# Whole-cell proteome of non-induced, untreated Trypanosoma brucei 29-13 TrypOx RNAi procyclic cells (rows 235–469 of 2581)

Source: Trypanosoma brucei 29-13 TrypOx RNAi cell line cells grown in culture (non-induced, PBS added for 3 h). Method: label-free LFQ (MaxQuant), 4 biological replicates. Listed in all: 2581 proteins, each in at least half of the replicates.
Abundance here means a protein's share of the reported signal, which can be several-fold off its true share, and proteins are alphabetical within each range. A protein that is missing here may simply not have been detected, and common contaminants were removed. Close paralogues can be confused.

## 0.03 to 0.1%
ATP-dependent Clp protease subunit, heat shock protein 78 (HSP78), putative (10C8.315); Peptidyl-prolyl cis-trans isomerase (27H14.100); Uncharacterized protein (28H13.155); NUP-1 protein, putative (28H13.465); Chaperone protein DnaJ, putative (30J2.30); Branched-chain amino acid aminotransferase, putative (30M24.285); Trypanothione synthetase, putative (30M24.395); 60S ribosomal protein L44 (36E18.45); Retrotransposon hot spot (RHS) protein, putative (3B10.190); Retrotransposon hot spot (RHS) protein, putative (3B10.95); Putative enoyl-CoA reductase (ENCR); Post-transcriptional regulator MKT1 (MKT1); Glucose-6-phosphate isomerase (PGI); Phosphoglycerate kinase (PGKA); 40S ribosomal protein S25 (Tb03.1J15.510); ADP-ribosylation factor-like protein 3 (Tb03.25B21.123); High mobility group protein, putative (Tb03.25B21.90); 40S ribosomal protein S15a, putative (Tb03.26J7.620); Elongation initiation factor 2 alpha subunit, putative (Tb03.27C5.290); Flagellar attachment zone protein 1 conserved domain-containing protein (Tb03.27F10.360); Uncharacterized protein (Tb03.27F10.880); EF-hand domain-containing protein (Tb03.28C22.730).
EF-hand domain-containing protein (Tb03.28C22.770); Uncharacterized protein (Tb03.30P12.1130); Mitochondrial RNA binding complex 1 subunit (Tb03.30P12.70); aspartyl aminopeptidase (Tb03.3K10.500); Rab GDP dissociation inhibitor (Tb03.48K5.180); Aminopeptidase (Tb03.48K5.390); 26S proteasome regulatory non-ATPase subunit (Tb03.5L5.730); Uncharacterized protein (Tb04.1D20.250); Mevalonate kinase (Tb04.1D20.470); asparagine--tRNA ligase (Tb04.1H19.630); RuvB-like helicase (Tb04.29M18.640); Antigenic protein, putative (Tb04.29M18.750); C2 domain-containing protein (Tb04.29M18.770); uracil phosphoribosyltransferase (Tb04.2H8.180); RuvB-like helicase (Tb04.2L9.390); glucose-6-phosphate 1-epimerase (Tb04.2L9.540); H(+)-transporting two-sector ATPase (Tb04.5E12.370); Uncharacterized protein (Tb05.1P6.770); Ribonucleoprotein p18, mitochondrial, putative (Tb05.1P6.870); ADP-ribosylation factor, putative (Tb05.26C7.80); Translation initiation factor, putative (Tb05.26K5.1010); Stress-induced protein sti1, putative (Tb05.26K5.210).
Uncharacterized protein (Tb05.26K5.220); Calcium-transporting ATPase (Tb05.27M3.570); Short-chain dehydrogenase, putative (Tb05.30H13.140); DUF306 domain-containing protein (Tb05.3C6.250); RNA helicase (Tb05.45E22.770); Orotidine 5'-phosphate decarboxylase (Tb05.6E7.750); glutamate--tRNA ligase (Tb06.26G9.450); Valine--tRNA ligase, mitochondrial (Tb06.26G9.740); aspartate--tRNA ligase (Tb06.28P18.1030); Aquaporin 3, putative (Tb06.28P18.240); 2-hydroxy-3-oxopropionate reductase, putative (Tb06.28P18.310); Uncharacterized protein (Tb06.30P15.360); ATP synthase, epsilon chain, putative (Tb06.30P15.500); cysteine--tRNA ligase (Tb06.3A7.350); Alanine--tRNA ligase (Tb06.3D8.610); 40S ribosomal protein L14, putative (Tb06.3D8.630); STI1 domain-containing protein (Tb06.4F7.320); ADP-ribosylation factor, putative (Tb06.4F7.880); histidine--tRNA ligase (Tb06.4M18.280); GrpE protein homolog (Tb06.4M18.480); Adenosine kinase (Tb06.4M18.780); pyridoxal kinase (Tb06.5F5.240).
Nodulin-like domain-containing protein (Tb07.10C21.10); NADH-cytochrome b5 reductase, putative (Tb07.13M20.750); cytochrome-b5 reductase (Tb07.13M20.760); ACB domain-containing protein (Tb07.15M23.600); S-methyl-5'-thioadenosine phosphorylase (Tb07.21H15.360); RESC1/2 CYTH-like domain-containing protein (Tb07.22O10.680); Trans-sialidase (Tb07.25D22.110); Proteasome subunit alpha type (Tb07.26A24.1040); Peptidyl-prolyl cis-trans isomerase (Tb07.26A24.370); Nucleoside hydrolase, putative (Tb07.26A24.720); Thioredoxin domain-containing protein (Tb07.26A24.810); glutamine synthetase (Tb07.27E10.120); Asparagine synthetase a, putative (Tb07.27M11.260); Glutathione peroxidase (Tb07.27M11.280); protein disulfide-isomerase (Tb07.27M11.560); Glutathione-S-transferase/glutaredoxin, putative (Tb07.28B13.560); I/6 autoantigen (Tb07.28B13.630); Eukaryotic translation initiation factor 3 subunit A (Tb07.2F2.320); Uncharacterized protein (Tb07.30D13.320); adenine phosphoribosyltransferase (Tb07.43M14.180); GMP synthase (glutamine-hydrolyzing) (Tb07.43M14.550); 50S ribosomal protein L16, putative (Tb07.5F10.790).
Thimet oligopeptidase A, putative (Tb07.8P12.250); Nucleolar protein 56 (Tb08.10J17.600); Calreticulin (Tb08.10K10.160); Acetyl-CoA carboxylase, putative (Tb08.10K10.720); Peptidase, putative (Tb08.10K10.800); Lysophospholipase, putative (Tb08.11J15.160); 60S ribosomal protein L26, putative (Tb08.11J15.540); Small GTP-binding protein Rab1, putative (Tb08.12O16.530); Kinesin-like protein (Tb08.26A17.630); Mitochondrial RNA binding protein (Tb08.26A17.830); Transaldolase (Tb08.26E13.220); Succinate dehydrogenase subunit (Tb08.26E13.310); Golgi/lysosome glycoprotein 1 (Tb08.26N11.310); Cytochrome c1, heme protein, mitochondrial (Tb08.26N11.340); Multidrug resistance protein A (Tb08.26N11.730); Amino acid transporter, putative (Tb08.28A12.320); Cytosolic leucyl aminopeptidase, putative (Tb08.28F14.550); Electron transfer protein, putative (Tb08.28L1.450); Paraflagellar rod component (Tb08.29O9.260); Leishmanolysin-like peptidase (Tb08.29O9.380); Succinate dehydrogenase [ubiquinone] flavoprotein subunit, mitochondrial (Tb08.30K1.380); Enoyl-CoA delta isomerase 1, mitochondrial (Tb08.30P3.50).
Prohibitin (Tb08.4A8.510); Flagellar calcium-binding protein TB-44A (Tb08.5H5.30); Cytochrome c (Tb08.5H5.620); 40S ribosomal protein S7 (Tb09.160.2550); Fatty acyl CoA syntetase 1 (Tb09.160.2770); Fatty acyl CoA synthetase 3 (Tb09.160.2810); Tricarboxylate carrier, putative (Tb09.160.2910); H/ACA ribonucleoprotein complex subunit 2 (Tb09.160.3670); DNA sliding clamp PCNA (Tb09.160.3710); glutamine--tRNA ligase (Tb09.160.3730); Nucleolar RNA binding protein, putative (Tb09.160.3820); Nucleosome assembly protein-like protein (Tb09.160.4240); Nascent polypeptide associated complex subunit, putative (Tb09.211.0120); adenylate kinase (Tb09.211.0350); RNA-binding protein, putative (Tb09.211.0560); Polyadenylate-binding protein (Tb09.211.0930); Archaic translocase outer mitochondrial membrane 40 (Tb09.211.1240); Glyceraldehyde-3-phosphate dehydrogenase, putative (Tb09.211.1370); CS domain-containing protein (Tb09.211.1690); Uncharacterized protein (Tb09.211.2700); 60S ribosomal subunit protein L31, putative (Tb09.211.3270); Probable eukaryotic initiation factor 4A (Tb09.211.3510).
RNA-binding protein, putative (Tb09.211.4540); Reiske iron-sulfur protein, mitochondrial (Tb09.211.4700); Calcium motive p-type ATPase, putative (Tb09.244.2570); Citrate synthase (Tb10.05.0150); Ribosomal protein (Tb10.05.0220); 60S ribosomal protein L37a, putative (Tb10.100.0110); Proteasome subunit alpha type (Tb10.100.0120); Cytochrome C oxidase subunit VI, putative (Tb10.100.0160); Proteasome subunit alpha type (Tb10.100.0170); Pumillio RNA binding protein, putative (Tb10.26.0140); Short-chain dehydrogenase, putative (Tb10.389.1500); Argonaute-like protein (Tb10.406.0020); Trypanothione reductase (Tb10.406.0520); Uncharacterized protein (Tb10.61.1260); Nucleosome assembly protein, putative (Tb10.61.1330); Protein kinase, putative (Tb10.61.1880); Fibrillarin, putative (Tb10.61.1920); Uncharacterized protein (Tb10.61.2210); Paraflagellar rod component (Tb10.6k15.0140); Uncharacterized protein (Tb10.6k15.0480); Paraflagellar rod component (Tb10.6k15.0810); isoleucine--tRNA ligase (Tb10.6k15.1220).
Pteridine transporter, putative (Tb10.6k15.1350); ABC transporter, putative (Tb10.6k15.2900); rRNA 2'-O-methyltransferase fibrillarin (Tb10.6k15.3160); non-specific serine/threonine protein kinase (Tb10.70.0970); Cilia- and flagella-associated protein 36 (Tb10.70.1130); Valosin-containing protein homolog (Tb10.70.1190); Ubiquitin/ribosomal protein S27a, putative (Tb10.70.2170); Cytochrome-c oxidase (Tb10.70.2320); Stress-inducible protein STI1-like, putative (Tb10.70.2770); Prohibitin (Tb10.70.2920); Ubiquinol-cytochrome c reductase complex 14 kDa protein (Tb10.70.2970); fumarate reductase (NADH) (Tb10.70.3720); Fatty acyl CoA synthetase, putative (Tb10.70.4200); Multifunctional fusion protein (Tb10.70.4280); Eukaryotic translation initiation factor 5, putative (Tb10.70.4880); Adenylate kinase, putative (Tb10.70.5150); NTF2 domain-containing protein (Tb10.70.5500); Proteasome regulatory non-ATP-ase subunit 5 (Tb10.70.6360); NOT1 (Tb10.70.6450); Hypoxanthine-guanine phosphoribosyltransferase, putative (Tb10.70.6660); IFT80/172/WDR35 TPR domain-containing protein (Tb10.70.6920); 40S ribosomal protein S23, putative (Tb10.70.7020).
Carboxypeptidase (Tb10.70.7080); RNA helicase (Tb10.70.7730); Letm1 RBD domain-containing protein (Tb10.70.7760); glycine--tRNA ligase (Tb11.01.1400); Nascent polypeptide-associated complex subunit beta (Tb11.01.1465); EF-hand domain-containing protein (Tb11.01.1625); Polyubiquitin, putative (Tb11.01.1680); Kinesin-like protein, putative (Tb11.01.2530); Malate dehydrogenase (Tb11.01.3040); CS domain-containing protein (Tb11.01.3290); Vacuolar proton pump subunit B (Tb11.01.3560); Cytochrome c oxidase subunit 10, putative (Tb11.01.4702); Present in the outer mitochondrial membrane proteome 10 (Tb11.01.4740); protein-synthesizing GTPase (Tb11.01.4830); RNA-binding protein (Tb11.01.5680); mannose-6-phosphate isomerase (Tb11.01.6410); Superoxide dismutase (Tb11.01.6660); TOG domain-containing protein (Tb11.01.7010); Superoxide dismutase (Tb11.01.7550); 3-hydroxyisobutyryl-CoA hydrolase (Tb11.01.8200); carboxypeptidase Taq (Tb11.02.0100); Ankyrin repeat protein (Tb11.02.2520).
fumarate hydratase (Tb11.02.2700); aspartate transaminase (Tb11.02.2740); Nodulin-like domain-containing protein (Tb11.02.3860); Lanosterol 14-alpha-demethylase (Tb11.02.4080); Uncharacterized protein (Tb11.02.4120); Uncharacterized protein (Tb11.02.4300); EF-hand domain-containing protein (Tb11.02.4320); 14-3-3-like protein, putative (Tb11.02.4700); inorganic diphosphatase (Tb11.02.4910); serine--tRNA ligase (Tb11.02.5020); Glycerol-3-phosphate dehydrogenase (Tb11.02.5280); Cystathionine beta-synthase, putative (Tb11.02.5400); Isocitrate dehydrogenase [NADP] (Tb11.03.0230); Protein phosphatase 2C, putative (Tb11.03.0390); Nucleoporin (Tb11.03.0810); Dynein light chain (Tb11.0845); phenylalanine--tRNA ligase (Tb11.22.0005); arginine--tRNA ligase (Tb11.46.0008); C3H1-type domain-containing protein (Tb11.46.0009); DM10 domain-containing protein (Tb11.47.0006); Transmembrane protein (Tb11.47.0022); Prolyl endopeptidase (Tb11.52.0003).
Mitochondrial RNA binding protein 1 (Tb11.55.0009); Retrotransposon hot spot (RHS) protein, putative retrotransposon hot spot protein 1 (RHS1), putative (TB927.1.220); Calpain-like protein, putative (TB927.1.2230); Sperm-associated antigen 6 (TB927.1.2670); Uncharacterized protein (TB927.1.3310); Flagellar attachment zone protein 1 conserved domain-containing protein (TB927.1.4310).

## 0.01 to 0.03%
fructose-bisphosphatase (1F7.270); Obg-like ATPase 1 (30M24.50); Multidrug resistance protein E (Tb04.3I12.980); Uncharacterized protein (Tb07.22O10.180); Amino acid transporter, putative (Tb08.30P3.120); Biotin--acetyl-CoA-carboxylase ligase, putative (Tb11.01.1820); Eukaryotic peptide chain release factor subunit 1 (Tb11.22.0012); Uncharacterized protein (Tb11.50.0001); Alanine aminotransferase, putative (TB927.1.3950).